# Hippocampus proteome of adult mice given a control soluble VEGFR3-Ig AAV [1-422 of 5488]

Hippocampi were taken from adult mice that received an adeno-associated virus expressing domains 4–7 of mouse VEGFR3 fused to an immunoglobulin Fc region. This fusion cannot bind the lymphangiogenic growth factors VEGF-C and VEGF-D. It therefore serves as the control for the domain 1–4 version, a ligand trap that causes meningeal lymphatic vessels to regress and so impairs brain lymphatic drainage. The tissue was homogenized in urea and digested with trypsin before analysis.

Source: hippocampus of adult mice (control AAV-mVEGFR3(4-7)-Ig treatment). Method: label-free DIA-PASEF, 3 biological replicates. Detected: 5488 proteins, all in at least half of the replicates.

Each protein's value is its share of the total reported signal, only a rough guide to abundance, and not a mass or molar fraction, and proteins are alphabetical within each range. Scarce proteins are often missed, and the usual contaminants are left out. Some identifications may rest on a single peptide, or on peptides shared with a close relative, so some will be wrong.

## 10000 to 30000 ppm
Atp1b1 (Sodium/potassium-transporting ATPase subunit beta-1)
Gapdh (Glyceraldehyde-3-phosphate dehydrogenase)

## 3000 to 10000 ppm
Actb/Acta2/Actg1/… (Actin, cytoplasmic 1)
Aldoa (Fructose-bisphosphate aldolase A)
Atp1a3 (Sodium/potassium-transporting ATPase subunit alpha-3)
Atp5f1a (ATP synthase F(1) complex subunit alpha, mitochondrial)
Atp5f1b (ATP synthase F(1) complex catalytic subunit beta, mitochondrial)
Calm1/Calm2/Calm3 (Calmodulin-1)
Ckb (Creatine kinase B-type)
Cs (Citrate synthase, mitochondrial)
Dlat (Dihydrolipoyllysine-residue acetyltransferase component of pyruvate dehydrogenase complex, mitochondrial)
Dpysl2 (Dihydropyrimidinase-related protein 2)
Eno1 (Alpha-enolase)
Hspa8 (Heat shock cognate 71 kDa protein)
Ldhb (L-lactate dehydrogenase B chain)
Mbp (Myelin basic protein)
Mdh1 (Malate dehydrogenase, cytoplasmic)
Mdh2 (Malate dehydrogenase, mitochondrial)
Mif (Macrophage migration inhibitory factor)
Pafah1b2 (Platelet-activating factor acetylhydrolase IB subunit alpha2)
Pebp1 (Phosphatidylethanolamine-binding protein 1)
Pgam1 (Phosphoglycerate mutase 1)
Plp1 (Myelin proteolipid protein)
Ppia (Peptidyl-prolyl cis-trans isomerase A)
Sncb (Beta-synuclein)
Tuba3a/Tuba1a (Tubulin alpha-3 chain)
Tuba4a (Tubulin alpha-4A chain)
Tubb4b (Tubulin beta-4B chain)
Tubb5 (Tubulin beta-5 chain)

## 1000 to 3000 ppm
Acat1 (Acetyl-CoA acetyltransferase, mitochondrial)
Aco2 (Aconitate hydratase, mitochondrial)
Acot7 (Cytosolic acyl coenzyme A thioester hydrolase)
Actr3 (Actin-related protein 3)
Aldoc (Fructose-bisphosphate aldolase C)
Amph (Amphiphysin)
Ap2a1 (AP-2 complex subunit alpha-1)
Arhgdia (Rho GDP-dissociation inhibitor 1)
Arpc1a (Actin-related protein 2/3 complex subunit 1A)
Atp1a1 (Sodium/potassium-transporting ATPase subunit alpha-1)
Atp5f1c (ATP synthase F(1) complex subunit gamma, mitochondrial)
Atp5f1d (ATP synthase F(1) complex subunit delta, mitochondrial)
Atp5me (ATP synthase F(0) complex subunit e, mitochondrial)
Atp5mf (ATP synthase F(0) complex subunit f, mitochondrial)
Atp5mg (ATP synthase F(0) complex subunit g, mitochondrial)
Atp5pd (ATP synthase peripheral stalk subunit d, mitochondrial)
Atp5po (ATP synthase peripheral stalk subunit OSCP, mitochondrial)
Atp6v0a1 (V-type proton ATPase 116 kDa subunit a 1)
Atp6v0d1 (V-type proton ATPase subunit d 1)
Atp6v1a (V-type proton ATPase catalytic subunit A)
Atp6v1b2 (V-type proton ATPase subunit B, brain isoform)
Basp1 (Brain acid soluble protein 1)
Bcan (Brevican core protein)
Camk2a (Calcium/calmodulin-dependent protein kinase type II subunit alpha)
Camk2b (Calcium/calmodulin-dependent protein kinase type II subunit beta)
Capza2 (F-actin-capping protein subunit alpha-2)
Cct8 (T-complex protein 1 subunit theta)
Cfl1 (Cofilin-1)
Ckmt1 (Creatine kinase U-type, mitochondrial)
Cltb (Clathrin light chain B)
Cltc (Clathrin heavy chain 1)
Cnp (2',3'-cyclic-nucleotide 3'-phosphodiesterase)
Cntn1 (Contactin-1)
Coro1a (Coronin-1A)
Cox4i1 (Cytochrome c oxidase subunit 4 isoform 1, mitochondrial)
Cox6b1 (Cytochrome c oxidase subunit 6B1)
Cplx2 (Complexin-2)
Cpne6 (Copine-6)
Crmp1 (Dihydropyrimidinase-related protein 1)
Crym (Ketimine reductase mu-crystallin)
Cttn (Src substrate cortactin)
Cycs (Cytochrome c, somatic)
Dbi (Acyl-CoA-binding protein)
Dld (Dihydrolipoyl dehydrogenase, mitochondrial)
Dlst (Dihydrolipoyllysine-residue succinyltransferase component of 2-oxoglutarate dehydrogenase complex, mitochondrial)
Dnm1 (Dynamin-1)
Eef1a1 (Elongation factor 1-alpha 1)
Eef1a2 (Elongation factor 1-alpha 2)
Eno2 (Gamma-enolase)
Fkbp1a (Peptidyl-prolyl cis-trans isomerase FKBP1A)
Gdi1 (Rab GDP dissociation inhibitor alpha)
Gdi2 (Rab GDP dissociation inhibitor beta)
Gfap (Glial fibrillary acidic protein)
Glud1 (Glutamate dehydrogenase 1, mitochondrial)
Glul (Glutamine synthetase)
Gnai1 (Guanine nucleotide-binding protein G(i) subunit alpha-1)
Gnao1 (Guanine nucleotide-binding protein G(o) subunit alpha)
Gnb1 (Guanine nucleotide-binding protein G(I)/G(S)/G(T) subunit beta-1)
Got1 (Aspartate aminotransferase, cytoplasmic)
Got2 (Aspartate aminotransferase, mitochondrial)
Gpi (Glucose-6-phosphate isomerase)
Gstm1 (Glutathione S-transferase Mu 1)
H1-4 (Histone H1.4)
H2bc7/H2bc14/H2bc1/… (Histone H2B type 1-F/J/L)
H4c1 (Histone H4)
Hk1 (Hexokinase-1)
Hnrnpa3 (Heterogeneous nuclear ribonucleoprotein A3)
Hnrnpk (Heterogeneous nuclear ribonucleoprotein K)
Hsp90aa1 (Heat shock protein HSP 90-alpha)
Hsp90ab1 (Heat shock protein HSP 90-beta)
Hspa9 (Stress-70 protein, mitochondrial)
Hspd1 (60 kDa heat shock protein, mitochondrial)
Hspe1 (10 kDa heat shock protein, mitochondrial)
Idh3a (Isocitrate dehydrogenase [NAD] subunit alpha, mitochondrial)
Ldha (L-lactate dehydrogenase A chain)
Map1a (Microtubule-associated protein 1A)
Map1b (Microtubule-associated protein 1B)
Map2 (Microtubule-associated protein 2)
Mapt (Microtubule-associated protein tau)
Myo5a (Unconventional myosin-Va)
Napg (Gamma-soluble NSF attachment protein)
Ndufa10 (NADH dehydrogenase [ubiquinone] 1 alpha subcomplex subunit 10, mitochondrial)
Ndufa13 (NADH dehydrogenase [ubiquinone] 1 alpha subcomplex subunit 13)
Ndufs3 (NADH dehydrogenase [ubiquinone] iron-sulfur protein 3, mitochondrial)
Nefl (Neurofilament light polypeptide)
Nsf (Vesicle-fusing ATPase)
Pacsin1 (Protein kinase C and casein kinase substrate in neurons protein 1)
Park7 (Parkinson disease protein 7 homolog)
Pcbp1 (Poly(rC)-binding protein 1)
Pdha1 (Pyruvate dehydrogenase E1 component subunit alpha, somatic form, mitochondrial)
Pdhb (Pyruvate dehydrogenase E1 component subunit beta, mitochondrial)
Pfn1 (Profilin-1)
Pfn2 (Profilin-2)
Pgk1 (Phosphoglycerate kinase 1)
Pkm (Pyruvate kinase PKM)
Ppp3ca (Protein phosphatase 3 catalytic subunit alpha)
Prdx5 (Peroxiredoxin-5, mitochondrial)
Prdx6 (Peroxiredoxin-6)
Rab1a (Ras-related protein Rab-1A)
Rab3a (Ras-related protein Rab-3A)
Rac1 (Ras-related C3 botulinum toxin substrate 1)
Rpl7 (Large ribosomal subunit protein uL30)
Rplp2 (Large ribosomal subunit protein P2)
Septin7 (Septin-7)
Sh3gl2 (Endophilin-A1)
Slc1a2 (Excitatory amino acid transporter 2)
Slc1a6/Slc1a3 (Excitatory amino acid transporter 4)
Slc25a12 (Electrogenic aspartate/glutamate antiporter SLC25A12, mitochondrial)
Slc25a3 (Solute carrier family 25 member 3)
Slc25a4 (ADP/ATP translocase 1)
Slc25a5 (ADP/ATP translocase 2)
Snca (Alpha-synuclein)
Sod2 (Superoxide dismutase [Mn], mitochondrial)
Sptan1 (Spectrin alpha chain, non-erythrocytic 1)
Sptbn1 (Spectrin beta chain, non-erythrocytic 1)
Stx1b (Syntaxin-1B)
Stxbp1 (Syntaxin-binding protein 1)
Syn1 (Synapsin-1)
Syn2 (Synapsin-2)
Syngr3 (Synaptogyrin-3)
Syp (Synaptophysin)
Syt1 (Synaptotagmin-1)
Tagln3 (Transgelin-3)
Thy1 (Thy-1 membrane glycoprotein)
Tnr (Tenascin-R)
Tpi1 (Triosephosphate isomerase)
Tuba1b/Tuba3a/Tuba4a/… (Tubulin alpha-1B chain)
Tubb2a (Tubulin beta-2A chain)
Tubb3 (Tubulin beta-3 chain)
Tubb4a (Tubulin beta-4A chain)
Uba1 (Ubiquitin-like modifier-activating enzyme 1)
Ubb/Ubc/Rps27a/… (Polyubiquitin-B)
Uqcrc1 (Cytochrome b-c1 complex subunit 1, mitochondrial)
Uqcrc2 (Cytochrome b-c1 complex subunit 2, mitochondrial)
Uqcrfs1 (Cytochrome b-c1 complex subunit Rieske, mitochondrial)
Usp5 (Ubiquitin carboxyl-terminal hydrolase 5)
Vcp (Transitional endoplasmic reticulum ATPase)
Vdac1 (Non-selective voltage-gated ion channel VDAC1)
Vdac2 (Non-selective voltage-gated ion channel VDAC2)
Vdac3 (Non-selective voltage-gated ion channel VDAC3)
Wdr1 (WD repeat-containing protein 1)
Ywhab (14-3-3 protein beta/alpha)
Ywhae (14-3-3 protein epsilon)
Ywhag (14-3-3 protein gamma)
Ywhah (14-3-3 protein eta)
Ywhaz (14-3-3 protein zeta/delta)

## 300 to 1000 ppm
Abat (4-aminobutyrate aminotransferase, mitochondrial)
Acot13 (Acyl-coenzyme A thioesterase 13)
Add1 (Alpha-adducin)
Add2 (Beta-adducin)
Ak1 (Adenylate kinase isoenzyme 1)
Akr1a1 (Aldo-keto reductase family 1 member A1)
Alb (Albumin)
Aldh2 (Aldehyde dehydrogenase, mitochondrial)
Aldh5a1 (Succinate-semialdehyde dehydrogenase, mitochondrial)
Anxa5 (Annexin A5)
Anxa6 (Annexin A6)
Ap2a2 (AP-2 complex subunit alpha-2)
Ap2b1 (AP-2 complex subunit beta)
Ap2m1 (AP-2 complex subunit mu)
App (Amyloid-beta precursor protein)
Arl3 (ADP-ribosylation factor-like protein 3)
Arpc2 (Actin-related protein 2/3 complex subunit 2)
Arpc4 (Actin-related protein 2/3 complex subunit 4)
Asrgl1 (Isoaspartyl peptidase/L-asparaginase)
Atp1a2 (Sodium/potassium-transporting ATPase subunit alpha-2)
Atp2b1 (Plasma membrane calcium-transporting ATPase 1)
Atp5pf (ATP synthase peripheral stalk subunit F6, mitochondrial)
Atp6v1d (V-type proton ATPase subunit D)
Atp6v1e1 (V-type proton ATPase subunit E 1)
Atp6v1f (V-type proton ATPase subunit F)
Atp6v1g2 (V-type proton ATPase subunit G 2)
Auh (Methylglutaconyl-CoA hydratase, mitochondrial)
Bdh1 (D-beta-hydroxybutyrate dehydrogenase, mitochondrial)
Bin1 (Myc box-dependent-interacting protein 1)
C1qbp (Complement component 1 Q subcomponent-binding protein, mitochondrial)
Ca2 (Carbonic anhydrase 2)
Calr (Calreticulin)
Camk2g (Calcium/calmodulin-dependent protein kinase type II subunit gamma)
Camkv (CaM kinase-like vesicle-associated protein)
Canx (Calnexin)
Cap1 (Adenylyl cyclase-associated protein 1)
Cap2 (Adenylyl cyclase-associated protein 2)
Capzb (F-actin-capping protein subunit beta)
Cct3 (T-complex protein 1 subunit gamma)
Cct5 (T-complex protein 1 subunit epsilon)
Cct6a (T-complex protein 1 subunit zeta)
Cdc42 (Cell division control protein 42 homolog)
Clta (Clathrin light chain A)
Cmpk1 (UMP-CMP kinase)
Cnrip1 (CB1 cannabinoid receptor-interacting protein 1)
Cox5a (Cytochrome c oxidase subunit 5A, mitochondrial)
Cox5b (Cytochrome c oxidase subunit 5B, mitochondrial)
Cox6a1 (Cytochrome c oxidase subunit 6A1, mitochondrial)
Cox7a2 (Cytochrome c oxidase subunit 7A2, mitochondrial)
Cplx1 (Complexin-1)
Csrp1 (Cysteine and glycine-rich protein 1)
Ctsd (Cathepsin D)
Cul5 (Cullin-5)
Cyc1 (Cytochrome c1, heme protein, mitochondrial)
Dbn1 (Drebrin)
Ddx39a/Ddx39b (ATP-dependent RNA helicase DDX39A)
Dhx9 (ATP-dependent RNA helicase A)
Dmtn (Dematin)
Dmxl2 (DmX-like protein 2)
Dpysl3 (Dihydropyrimidinase-related protein 3)
Dpysl4 (Dihydropyrimidinase-related protein 4)
Dstn (Destrin)
Dync1h1 (Cytoplasmic dynein 1 heavy chain 1)
Eef1g (Elongation factor 1-gamma)
Eif4h (Eukaryotic translation initiation factor 4H)
Etfa (Electron transfer flavoprotein subunit alpha, mitochondrial)
Etfb (Electron transfer flavoprotein subunit beta)
Fbxo2 (F-box only protein 2)
Fh (Fumarate hydratase, mitochondrial)
Fscn1 (Fascin)
Gatd3 (Glutamine amidotransferase-like class 1 domain-containing protein 3, mitochondrial)
Gda (Guanine deaminase)
Glo1 (Lactoylglutathione lyase)
Gls (Glutaminase kidney isoform, mitochondrial)
Gnai2 (Guanine nucleotide-binding protein G(i) subunit alpha-2)
Gnaq (Guanine nucleotide-binding protein G(q) subunit alpha)
Gnb2 (Guanine nucleotide-binding protein G(I)/G(S)/G(T) subunit beta-2)
Gng12 (Guanine nucleotide-binding protein G(I)/G(S)/G(O) subunit gamma-12)
Gng2 (Guanine nucleotide-binding protein G(I)/G(S)/G(O) subunit gamma-2)
Gnl1 (Guanine nucleotide-binding protein-like 1)
Gpd2 (Glycerol-3-phosphate dehydrogenase, mitochondrial)
Gphn (Gephyrin)
Gpm6a (Neuronal membrane glycoprotein M6-a)
Gpm6b (Neuronal membrane glycoprotein M6-b)
Grb2 (Growth factor receptor-bound protein 2)
Gstm5 (Glutathione S-transferase Mu 5)
Gstp1 (Glutathione S-transferase P 1)
H1-2/H1-4/H1-1/… (Histone H1.2)
Hadh (Hydroxyacyl-coenzyme A dehydrogenase, mitochondrial)
Hadhb (Trifunctional enzyme subunit beta, mitochondrial)
Hapln1 (Hyaluronan and proteoglycan link protein 1)
Hdhd2 (Haloacid dehalogenase-like hydrolase domain-containing protein 2)
Hint1 (Adenosine 5'-monophosphoramidase HINT1)
Hk2/Hk1 (Hexokinase-2)
Hnrnpa1 (Heterogeneous nuclear ribonucleoprotein A1)
Hnrnpa2b1 (Heterogeneous nuclear ribonucleoproteins A2/B1)
Hnrnpd (Heterogeneous nuclear ribonucleoprotein D0)
Hnrnpu (Heterogeneous nuclear ribonucleoprotein U)
Homer1 (Homer protein homolog 1)
Hpca (Neuron-specific calcium-binding protein hippocalcin)
Hpcal1 (Hippocalcin-like protein 1)
Hspa12a (Heat shock 70 kDa protein 12A)
Hspa4 (Heat shock 70 kDa protein 4)
Hspa5 (Endoplasmic reticulum chaperone BiP)
Icam5 (Intercellular adhesion molecule 5)
Idh3g (Isocitrate dehydrogenase [NAD] subunit gamma 1, mitochondrial)
Immt (MICOS complex subunit Mic60)
Impa1 (Inositol monophosphatase 1)
Ina (Alpha-internexin)
Itpka (Inositol-trisphosphate 3-kinase A)
Lap3 (Cytosol aminopeptidase)
Lsamp (Limbic system-associated membrane protein)
Lxn (Latexin)
Mag (Myelin-associated glycoprotein)
Mal2 (Protein MAL2)
Map6 (Microtubule-associated protein 6)
Mapk1 (Mitogen-activated protein kinase 1)
Matr3 (Matrin-3)
Myh10 (Myosin-10)
Myl12b (Myosin regulatory light chain 12B)
Napb (Beta-soluble NSF attachment protein)
Ncam1 (Neural cell adhesion molecule 1)
Ncan (Neurocan core protein)
Ncdn (Neurochondrin)
Ncl (Nucleolin)
Ndrg2 (Protein NDRG2)
Ndufa2 (NADH dehydrogenase [ubiquinone] 1 alpha subcomplex subunit 2)
Ndufa4 (Cytochrome c oxidase subunit NDUFA4)
Ndufa5 (NADH dehydrogenase [ubiquinone] 1 alpha subcomplex subunit 5)
Ndufa8 (NADH dehydrogenase [ubiquinone] 1 alpha subcomplex subunit 8)
Ndufb10 (NADH dehydrogenase [ubiquinone] 1 beta subcomplex subunit 10)
Ndufb3 (NADH dehydrogenase [ubiquinone] 1 beta subcomplex subunit 3)
Ndufb5 (NADH dehydrogenase [ubiquinone] 1 beta subcomplex subunit 5, mitochondrial)
Ndufb6 (NADH dehydrogenase [ubiquinone] 1 beta subcomplex subunit 6)
Ndufs1 (NADH-ubiquinone oxidoreductase 75 kDa subunit, mitochondrial)
Ndufs2 (NADH dehydrogenase [ubiquinone] iron-sulfur protein 2, mitochondrial)
Ndufs8 (NADH dehydrogenase [ubiquinone] iron-sulfur protein 8, mitochondrial)
Ndufv1 (NADH dehydrogenase [ubiquinone] flavoprotein 1, mitochondrial)
Ndufv2 (NADH dehydrogenase [ubiquinone] flavoprotein 2, mitochondrial)
Necap1 (Adaptin ear-binding coat-associated protein 1)
Nefh (Neurofilament heavy polypeptide)
Nefm (Neurofilament medium polypeptide)
Nfasc (Neurofascin)
Nherf1 (Na(+)/H(+) exchange regulatory cofactor NHE-RF1)
Nipsnap1 (Protein NipSnap homolog 1)
Nme1 (Nucleoside diphosphate kinase A)
Npepps (Puromycin-sensitive aminopeptidase)
Nptn (Neuroplastin)
Nrxn3 (Neurexin-3)
Ogdh (2-oxoglutarate dehydrogenase complex component E1)
Omg (Oligodendrocyte-myelin glycoprotein)
Otub1 (Ubiquitin thioesterase OTUB1)
Oxct1 (Succinyl-CoA:3-ketoacid coenzyme A transferase 1, mitochondrial)
Oxr1 (Oxidation resistance protein 1)
Pabpc1 (Polyadenylate-binding protein 1)
Pccb (Propionyl-CoA carboxylase beta chain, mitochondrial)
Pde1a (Dual specificity calcium/calmodulin-dependent 3',5'-cyclic nucleotide phosphodiesterase 1A)
Pdhx (Pyruvate dehydrogenase protein X component, mitochondrial)
Pdia3 (Protein disulfide-isomerase A3)
Pea15 (Astrocytic phosphoprotein PEA-15)
Pfkp (ATP-dependent 6-phosphofructokinase, platelet type)
Phb1 (Prohibitin 1)
Phb2 (Prohibitin-2)
Phf24 (PHD finger protein 24)
Phgdh (D-3-phosphoglycerate dehydrogenase)
Plec (Plectin)
Ppid (Peptidyl-prolyl cis-trans isomerase D)
Ppp1r7 (Protein phosphatase 1 regulatory subunit 7)
Ppp1r9b (Neurabin-2)
Ppp2r1a (Serine/threonine-protein phosphatase 2A 65 kDa regulatory subunit A alpha isoform)
Ppp3r1 (Calcineurin subunit B type 1)
Ppt1 (Palmitoyl-protein thioesterase 1)
Prdx1 (Peroxiredoxin-1)
Prdx2 (Peroxiredoxin-2)
Prdx3 (Thioredoxin-dependent peroxide reductase, mitochondrial)
Prkcb (Protein kinase C beta type)
Prkcg (Protein kinase C gamma type)
Psma1 (Proteasome subunit alpha type-1)
Psma4 (Proteasome subunit alpha type-4)
Psmc3 (26S proteasome regulatory subunit 6A)
Ptms (Parathymosin)
Ptpa (Serine/threonine-protein phosphatase 2A activator)
Ptprz1 (Receptor-type tyrosine-protein phosphatase zeta)
Pura (Transcriptional activator protein Pur-alpha)
Pygb (Glycogen phosphorylase, brain form)
Qdpr (Dihydropteridine reductase)
Rab10 (Ras-related protein Rab-10)
Rab1b (Ras-related protein Rab-1B)
Rab7a (Ras-related protein Rab-7a)
Rack1 (Small ribosomal subunit protein RACK1)
Rad23b (UV excision repair protein RAD23 homolog B)
Ran (GTP-binding nuclear protein Ran)
Rida (2-iminobutanoate/2-iminopropanoate deaminase)
Rpl23a (Large ribosomal subunit protein uL23)
Rpl27a (Large ribosomal subunit protein uL15)
Rplp1 (Large ribosomal subunit protein P1)
Rps10 (Small ribosomal subunit protein eS10)
Rps16 (Small ribosomal subunit protein uS9)
Rps28 (Small ribosomal subunit protein eS28)
Rps7 (Small ribosomal subunit protein eS7)
Rps9 (Small ribosomal subunit protein uS4)
Rpsa (Small ribosomal subunit protein uS2)
Rtn4 (Reticulon-4)
S100b (Protein S100-B)
Scamp5 (Secretory carrier-associated membrane protein 5)
Sdha (Succinate dehydrogenase [ubiquinone] flavoprotein subunit, mitochondrial)
Sdhb (Succinate dehydrogenase [ubiquinone] iron-sulfur subunit, mitochondrial)
Septin5 (Septin-5)
Septin8 (Septin-8)
Sfxn3 (Sideroflexin-3)
Sirpa (Tyrosine-protein phosphatase non-receptor type substrate 1)
Slc1a3 (Excitatory amino acid transporter 1)
Slc25a11 (Mitochondrial 2-oxoglutarate/malate carrier protein)
Slc3a2 (Amino acid transporter heavy chain SLC3A2)
Snap25 (Synaptosomal-associated protein 25)
Spta1/Sptan1 (Spectrin alpha chain, erythrocytic 1)
St13 (Hsc70-interacting protein)
Stip1 (Stress-induced-phosphoprotein 1)
Stmn1 (Stathmin)
Sucla2 (Succinate--CoA ligase [ADP-forming] subunit beta, mitochondrial)
Suclg1 (Succinate--CoA ligase [ADP/GDP-forming] subunit alpha, mitochondrial)
Sumo2/Sumo3 (Small ubiquitin-related modifier 2)
Sv2a (Synaptic vesicle glycoprotein 2A)
Syngap1 (Ras/Rap GTPase-activating protein SynGAP)
Synj1 (Synaptojanin-1)
Synpo (Synaptopodin)
Timm13 (Mitochondrial import inner membrane translocase subunit Tim13)
Tkt (Transketolase)
Tpm3 (Tropomyosin alpha-3 chain)
Tppp (Tubulin polymerization-promoting protein)
Trap1 (Heat shock protein 75 kDa, mitochondrial)
Tuba8 (Tubulin alpha-8 chain)
Tubb2b (Tubulin beta-2B chain)
Tufm (Elongation factor Tu, mitochondrial)
Twf1 (Twinfilin-1)
Txn (Thioredoxin)
Ube2l3 (Ubiquitin-conjugating enzyme E2 L3)
Ube2n (Ubiquitin-conjugating enzyme E2 N)
Uchl1 (Ubiquitin carboxyl-terminal hydrolase isozyme L1)
Uqcrb (Cytochrome b-c1 complex subunit 7)
Uqcrh (Cytochrome b-c1 complex subunit 6, mitochondrial)
Vamp2 (Vesicle-associated membrane protein 2)
Vcan (Versican core protein)
Vim (Vimentin)
Vsnl1 (Visinin-like protein 1)
Wasf1 (Actin-binding protein WASF1)
Wipf3 (WAS/WASL-interacting protein family member 3)

Glycolytic enzymes such as Gapdh, Pgam1 and Eno1 rank near the top, alongside the Na+/K+-ATPase subunits Atp1b1 and Atp1a3. The myelin proteins Mbp and Plp1 and presynaptic proteins such as beta-synuclein, synapsin-1 and syntaxin-1B are also among the most abundant, as expected for hippocampal tissue that includes white matter.